== Smyd5 (Protein-lysine N-trimethyltransferase SMYD5), Drosophila melanogaster ==

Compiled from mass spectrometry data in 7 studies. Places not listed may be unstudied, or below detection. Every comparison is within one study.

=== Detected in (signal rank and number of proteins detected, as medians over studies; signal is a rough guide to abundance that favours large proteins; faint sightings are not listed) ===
- embryo [#1100 of 1600 (1 study)]
- larva [#2400 of 5100 (2 studies, 2000 to 2800)]
- prepupa [#3000 of 6900 (1 study)]
- S2R+ cells [#2600 of 4200 (1 study)]

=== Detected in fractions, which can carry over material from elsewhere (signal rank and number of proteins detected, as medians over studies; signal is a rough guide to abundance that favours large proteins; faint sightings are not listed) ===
- L2-4 cells, cytoplasm [#850 of 3300 (1 study)]

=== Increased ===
- P. entomophila infection (16 h) vs uninfected, in dissected guts of adult male Drosophila melanogaster: 1.8-fold (n=5)
- P. entomophila infection (16 h) vs uninfected, in dissected guts of adult female Drosophila melanogaster: 1.9-fold (n=5)
- salm knockdown vs wild type, in indirect flight muscles of adult Drosophila melanogaster: 4.8-fold (n=2)